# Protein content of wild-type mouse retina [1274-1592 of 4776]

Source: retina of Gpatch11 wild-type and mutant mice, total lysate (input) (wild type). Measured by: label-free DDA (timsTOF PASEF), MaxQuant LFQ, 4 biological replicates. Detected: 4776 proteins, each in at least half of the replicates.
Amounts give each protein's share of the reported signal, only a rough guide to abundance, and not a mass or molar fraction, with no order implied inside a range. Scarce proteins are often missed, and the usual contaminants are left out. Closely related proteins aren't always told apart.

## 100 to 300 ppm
symbol	protein
Acaa2	3-ketoacyl-CoA thiolase, mitochondrial
Aimp1	Aminoacyl tRNA synthase complex-interacting multifunctional protein 1
Arpc5	Actin-related protein 2/3 complex subunit 5
Camk2g	Calcium/calmodulin-dependent protein kinase type II subunit gamma
Crip2	Cysteine-rich protein 2
Ctnna1	Catenin alpha-1
Cyb5b	Cytochrome b5 type B
Dr1	Protein Dr1
Epm2aip1	EPM2A-interacting protein 1
Farsa	Phenylalanine--tRNA ligase alpha subunit
Fxr2	RNA-binding protein FXR2
Gfus	GDP-L-fucose synthase
Glrx3	Glutaredoxin-3
Hdhd2	Haloacid dehalogenase-like hydrolase domain-containing protein 2
Hmgn3	High mobility group nucleosome-binding domain-containing protein 3
Hsd17b10	3-hydroxyacyl-CoA dehydrogenase type-2
Hspa12b	Heat shock 70 kDa protein 12B
Icmt	Protein-S-isoprenylcysteine O-methyltransferase
Lmna	Prelamin-A/C
Lsm2	U6 snRNA-associated Sm-like protein LSm2
Nt5e	5'-nucleotidase
Pgm2l1	Glucose 1,6-bisphosphate synthase
Praf2	PRA1 family protein 2
Prkra	Interferon-inducible double-stranded RNA-dependent protein kinase activator A
Rcn2	Reticulocalbin-2
Smap1	Stromal membrane-associated protein 1
Sncg	Gamma-synuclein
Spcs2	Signal peptidase complex subunit 2
Tmem65	Transmembrane protein 65

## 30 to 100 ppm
symbol	description
A0A2L2P595	
Abhd16a	Phosphatidylserine lipase ABHD16A
Acadm	Medium-chain specific acyl-CoA dehydrogenase, mitochondrial
Actl6a	Actin-like protein 6A
Add2	Beta-adducin
Adprs	ADP-ribosylhydrolase ARH3
Ago2	Protein argonaute-2
Aldh3a2	Aldehyde dehydrogenase family 3 member A2
Aldh6a1	Methylmalonate-semialdehyde/malonate-semialdehyde dehydrogenase [acylating], mitochondrial
Alg10b	Dol-P-Glc:Glc(2)Man(9)GlcNAc(2)-PP-Dol alpha-1,2-glucosyltransferase
Als2	Alsin
Ank3	Ankyrin-3
Apeh	Acylamino-acid-releasing enzyme
Appl1	DCC-interacting protein 13-alpha
Aqp4	Aquaporin-4
Arf6	ADP-ribosylation factor 6
Arglu1	Arginine and glutamate-rich protein 1
Arhgap31	Rho GTPase-activating protein 31
Arl1	ADP-ribosylation factor-like protein 1
Arl6ip5	PRA1 family protein 3
Arpc5l	Actin-related protein 2/3 complex subunit 5-like protein
Arxes2/Arxes1	Adipocyte-related X-chromosome expressed sequence 2
Bcas2	Pre-mRNA-splicing factor SPF27
Bcl2l13	Bcl-2-like protein 13
Blvra	Biliverdin reductase A
C1qbp	Complement component 1 Q subcomponent-binding protein, mitochondrial
Ca8	Carbonic anhydrase-related protein
Cd200	OX-2 membrane glycoprotein
Cd81	CD81 antigen
Cd9	CD9 antigen
Cdc42ep4	Cdc42 effector protein 4
Cdc5l	Cell division cycle 5-like protein
Cdk5	Cyclin-dependent kinase 5
Cfdp1	Craniofacial development protein 1
Ciapin1	Anamorsin
Clasp2	CLIP-associating protein 2
Clic1	Chloride intracellular channel protein 1
Clpp	ATP-dependent Clp protease proteolytic subunit, mitochondrial
Cnn3	Calponin-3
Copb2	Coatomer subunit beta'
Cope	Coatomer subunit epsilon
Cops6	COP9 signalosome complex subunit 6
Cops8	COP9 signalosome complex subunit 8
Coro2b	Coronin-2B
Coro7	Coronin-7
Cox7b	Cytochrome c oxidase subunit 7B, mitochondrial
Cox7c	Cytochrome c oxidase subunit 7C, mitochondrial
Cpne5	Copine-5
Cpt1a	Carnitine O-palmitoyltransferase 1, liver isoform
Cryba2	Beta-crystallin A2
Csnk2a2	Casein kinase II subunit alpha'
Ctnna2	Catenin alpha-2
Ctnnbl1	Beta-catenin-like protein 1
Cul5	Cullin-5
Dcaf7	DDB1- and CUL4-associated factor 7
Dcakd	Dephospho-CoA kinase domain-containing protein
Dclk1	Serine/threonine-protein kinase DCLK1
Dctn4	Dynactin subunit 4
Ddx19a	ATP-dependent RNA helicase DDX19A
Ddx23	Probable ATP-dependent RNA helicase DDX23
Ddx39a	ATP-dependent RNA helicase DDX39A
Ddx42	ATP-dependent RNA helicase DDX42
Ddx46	Probable ATP-dependent RNA helicase DDX46
Decr1	2,4-dienoyl-CoA reductase [(3E)-enoyl-CoA-producing], mitochondrial
Diras2	GTP-binding protein Di-Ras2
Dnaja4	DnaJ homolog subfamily A member 4
Dnajc9	DnaJ homolog subfamily C member 9
Dpp6	A-type potassium channel modulatory protein DPP6
Dpp7	Dipeptidyl peptidase 2
Drap1	Dr1-associated corepressor
Dtd1	D-aminoacyl-tRNA deacylase 1
Dusp3	Dual specificity protein phosphatase 3
Dync1li2	Cytoplasmic dynein 1 light intermediate chain 2
Edf1	Endothelial differentiation-related factor 1
Efr3a	Protein EFR3 homolog A
Eif2s2	Eukaryotic translation initiation factor 2 subunit 2
Eif3a	Eukaryotic translation initiation factor 3 subunit A
Eif3b	Eukaryotic translation initiation factor 3 subunit B
Eif3d	Eukaryotic translation initiation factor 3 subunit D
Eif5a/Eif5a2	Eukaryotic translation initiation factor 5A-1
Elavl3	ELAV-like protein 3
Elmod2	ELMO domain-containing protein 2
Erp44	Endoplasmic reticulum resident protein 44
Esrrb	Steroid hormone receptor ERR2
Etfdh	Electron transfer flavoprotein-ubiquinone oxidoreductase, mitochondrial
Exog	Nuclease EXOG, mitochondrial
Ezr	Ezrin
Fabp3	Fatty acid-binding protein, heart
Fabp5	Fatty acid-binding protein 5
Fahd2a	Oxaloacetate tautomerase Fahd2a, mitochondrial
Fam162a	Protein FAM162A
Fdps	Farnesyl pyrophosphate synthase
Fen1	Flap endonuclease 1
Fn3krp	Ketosamine-3-kinase
Frg1	Protein FRG1
G3bp1	Ras GTPase-activating protein-binding protein 1
G3bp2	Ras GTPase-activating protein-binding protein 2
Gad1	Glutamate decarboxylase 1
Glg1	Golgi apparatus protein 1
Gnpda2	Glucosamine-6-phosphate deaminase 2
Gpx1	Glutathione peroxidase 1
Hars1	Histidine--tRNA ligase, cytoplasmic
Hgs	Hepatocyte growth factor-regulated tyrosine kinase substrate
Hint2	Adenosine 5'-monophosphoramidase HINT2
Hpcal1	Hippocalcin-like protein 1
Hpcal4	Hippocalcin-like protein 4
Hsph1	Heat shock protein 105 kDa
Huwe1	E3 ubiquitin-protein ligase HUWE1
Hyou1	Hypoxia up-regulated protein 1
Ide	Insulin-degrading enzyme
Ina	Alpha-internexin
Isoc1	Isochorismatase domain-containing protein 1
Kcnb1	Potassium voltage-gated channel subfamily B member 1
Kif2a	Kinesin-like protein KIF2A
Klc1	Kinesin light chain 1
Kpna2	Importin subunit alpha-1
Kpna4	Importin subunit alpha-3
Ktn1	Kinectin
Kyat1	Kynurenine--oxoglutarate transaminase 1
Lamp1	Lysosome-associated membrane glycoprotein 1
Lancl1	Glutathione S-transferase LANCL1
Lars1	Leucine--tRNA ligase, cytoplasmic
Madd	MAP kinase-activating death domain protein
Maoa	Amine oxidase [flavin-containing] A
Marchf5	E3 ubiquitin-protein ligase MARCHF5
Mars1	Methionine--tRNA ligase, cytoplasmic
Mat2a	S-adenosylmethionine synthase isoform type-2
Me2	NAD-dependent malic enzyme, mitochondrial
mKIAA0743	MKIAA0743 protein
Mmut	Methylmalonyl-CoA mutase, mitochondrial
Mtnd1	NADH-ubiquinone oxidoreductase chain 1
Mtnd4	NADH-ubiquinone oxidoreductase chain 4
Naga	Alpha-N-acetylgalactosaminidase
Nampt	Nicotinamide phosphoribosyltransferase
Nans	N-acetylneuraminate-9-phosphate synthase
Naxd	ATP-dependent (S)-NAD(P)H-hydrate dehydratase
Ncam2	Neural cell adhesion molecule 2
Ncdn	Neurochondrin
Nceh1	Neutral cholesterol ester hydrolase 1
Nckap1	Nck-associated protein 1
Ncoa5	Nuclear receptor coactivator 5
Ndufb7	NADH dehydrogenase [ubiquinone] 1 beta subcomplex subunit 7
Ndufs4	NADH dehydrogenase [ubiquinone] iron-sulfur protein 4, mitochondrial
Ndufs5	NADH dehydrogenase [ubiquinone] iron-sulfur protein 5
Ndufs6	NADH dehydrogenase [ubiquinone] iron-sulfur protein 6, mitochondrial
Nectin1	Nectin-1
Nedd4l	E3 ubiquitin-protein ligase NEDD4-like
Nefm	Neurofilament medium polypeptide
Nf1	Neurofibromin
Nherf1	Na(+)/H(+) exchange regulatory cofactor NHE-RF1
Nif3l1	NIF3-like protein 1
Nomo1	BOS complex subunit NOMO1
Oard1	ADP-ribose glycohydrolase OARD1
Opa1	Dynamin-like GTPase OPA1, mitochondrial
Osbpl1a	Oxysterol-binding protein-related protein 1
P33monox	Putative monooxygenase p33MONOX
Padi2	Protein-arginine deiminase type-2
Pc	Pyruvate carboxylase, mitochondrial
Pcif1	mRNA (2'-O-methyladenosine-N(6)-)-methyltransferase
Pcmtd2	Protein-L-isoaspartate O-methyltransferase domain-containing protein 2
Pcnp	PEST proteolytic signal-containing nuclear protein
Pdcd10	Programmed cell death protein 10
Pdcd5	Programmed cell death protein 5
Pdcd6	Programmed cell death protein 6
Pds5b	Sister chromatid cohesion protein PDS5 homolog B
Pfkfb2	6-phosphofructo-2-kinase/fructose-2,6-bisphosphatase 2
Pgam5	Serine/threonine-protein phosphatase PGAM5, mitochondrial
Pgp	Glycerol-3-phosphate phosphatase
Pip4k2c	Phosphatidylinositol 5-phosphate 4-kinase type-2 gamma
Plrg1	Pleiotropic regulator 1
Pls3	Plastin-3
Pnn	Pinin
Por	NADPH--cytochrome P450 reductase
Ppfia3	Liprin-alpha-3
Ppm1g	Protein phosphatase 1G
Ppm1h	Protein phosphatase 1H
Ppp2r2a	Serine/threonine-protein phosphatase 2A 55 kDa regulatory subunit B alpha isoform
Ppp2r5e	Serine/threonine-protein phosphatase 2A 56 kDa regulatory subunit epsilon isoform
Ppp3cb	Serine/threonine-protein phosphatase 2B catalytic subunit beta isoform
Pqbp1	Polyglutamine-binding protein 1
Prnp	Major prion protein
Prps1l1	ribose-phosphate diphosphokinase
Prpsap2	Phosphoribosyl pyrophosphate synthase-associated protein 2
Psmd9	26S proteasome non-ATPase regulatory subunit 9
Ptpn11	Tyrosine-protein phosphatase non-receptor type 11
Qars1	Glutamine--tRNA ligase
Rad21	Double-strand-break repair protein rad21 homolog
Rae1	mRNA export factor
Rala	Ras-related protein Ral-A
Rangap1	Ran GTPase-activating protein 1
Rars1	Arginine--tRNA ligase, cytoplasmic
Rbm12	RNA-binding protein 12
Rbm12b2	RNA-binding protein 12B-B
Rcc1	Regulator of chromosome condensation
Rcc2	Protein RCC2
Rdx	Radixin
Rgs6	Regulator of G-protein signaling 6
Rgs9bp	Regulator of G-protein signaling 9-binding protein
Rhot1	Mitochondrial Rho GTPase 1
Rida	2-iminobutanoate/2-iminopropanoate deaminase
Rnmt	mRNA cap guanine-N(7) methyltransferase
RO60	RNA-binding protein Ro60
Rock1	Rho-associated protein kinase 1
Rpl36a	Large ribosomal subunit protein eL42
Rrp1b	Ribosomal RNA processing protein 1 homolog B
RtcA	RNA 3'-terminal phosphate cyclase
Rwdd1	RWD domain-containing protein 1
Sacm1l	Phosphatidylinositol-3-phosphatase SAC1
Sart3	Spliceosome associated factor 3, U4/U6 recycling protein
Scaf8	SR-related and CTD-associated factor 8
Sec24c	SEC24 homolog C, COPII coat complex component
Selenoh	Selenoprotein H
Sephs1	Selenide, water dikinase 1
Septin4	Septin-4
Sf3a2	Splicing factor 3A subunit 2
Sf3b4	Splicing factor 3B subunit 4
Sgip1	SH3-containing GRB2-like protein 3-interacting protein 1
Sh3bgrl	Adapter Sh3bgrl
Sirt2	NAD-dependent protein deacetylase sirtuin-2
Slc27a1	Long-chain fatty acid transport protein 1
Slc6a6	Sodium- and chloride-dependent taurine transporter
Slc7a5	Large neutral amino acids transporter small subunit 1
Smarca4	SWI/SNF-related matrix-associated actin-dependent regulator of chromatin subfamily A member 4
Smarca5	SWI/SNF-related matrix-associated actin-dependent regulator of chromatin subfamily A member 5
Smarcc2	SWI/SNF complex subunit SMARCC2
Smndc1	Survival of motor neuron-related-splicing factor 30
Snd1	Staphylococcal nuclease domain-containing protein 1
Snrnp40	U5 small nuclear ribonucleoprotein 40 kDa protein
Snw1	SNW domain-containing protein 1
Snx2	Sorting nexin-2
Snx27	Sorting nexin-27
Spag7	Sperm-associated antigen 7
Spcs1	Signal peptidase complex subunit 1
Sri	Sorcin
Srp54	Signal recognition particle subunit SRP54
Srrm2	Serine/arginine repetitive matrix protein 2
Ssr4	Translocon-associated protein subunit delta
Stam	Signal transducing adapter molecule 1
Stard7	StAR-related lipid transfer protein 7, mitochondrial
Strbp	Spermatid perinuclear RNA-binding protein
Sugp2	SURP and G-patch domain-containing protein 2
Sugt1	Protein SGT1 homolog
Supt16h	FACT complex subunit SPT16
Supt5h	Transcription elongation factor SPT5
Syn2	Synapsin-2
Tcerg1	Transcription elongation regulator 1
Tdrkh	Tudor and KH domain-containing protein
Tf	Serotransferrin
Tia1	Cytotoxic granule associated RNA binding protein TIA1
Tial1	Nucleolysin TIAR
Timm44	Mitochondrial import inner membrane translocase subunit TIM44
Timm50	Mitochondrial import inner membrane translocase subunit TIM50
Tln2	Talin-2
Tmem33	Transmembrane protein 33
Tmod2	Tropomodulin-2
Tom1l2	TOM1-like protein 2
Tomm22	Mitochondrial import receptor subunit TOM22 homolog
Tomm40	Mitochondrial import receptor subunit TOM40 homolog
Tpd52l2	Tumor protein D54
Tpp1	Tripeptidyl-peptidase 1
Tppp	Tubulin polymerization-promoting protein
Tpr	Nucleoprotein TPR
Trnt1	CCA tRNA nucleotidyltransferase 1, mitochondrial
Tsg101	Tumor susceptibility gene 101 protein
Ttll12	Tubulin--tyrosine ligase-like protein 12
Twf1	Twinfilin-1
Txndc12	Thioredoxin domain-containing protein 12
Txndc5	Thioredoxin domain-containing protein 5
Uba3	NEDD8-activating enzyme E1 catalytic subunit
Ube2k	Ubiquitin-conjugating enzyme E2 K
Ublcp1	Ubiquitin-like domain-containing CTD phosphatase 1
Ubtf	Nucleolar transcription factor 1
Ubxn1	UBX domain-containing protein 1
Uchl3/Uchl4	Ubiquitin carboxyl-terminal hydrolase isozyme L3
Uggt1	UDP-glucose:glycoprotein glucosyltransferase 1
Upf1	Regulator of nonsense transcripts 1
Urod	Uroporphyrinogen decarboxylase
Uso1	General vesicular transport factor p115
Usp14	Ubiquitin carboxyl-terminal hydrolase 14
Vat1	Synaptic vesicle membrane protein VAT-1 homolog
Vma21	Vacuolar ATPase assembly integral membrane protein Vma21
Vps28	Vacuolar protein sorting-associated protein 28 homolog
Wdr5	WD repeat-containing protein 5
Wdr77	Methylosome protein WDR77
Xpnpep1	Xaa-Pro aminopeptidase 1
Xrn2	5'-3' exoribonuclease 2
Ykt6	Synaptobrevin homolog YKT6
Zfr	Zinc finger RNA-binding protein
Zfyve1	Zinc finger FYVE domain-containing protein 1
Znf318	Zinc finger protein 318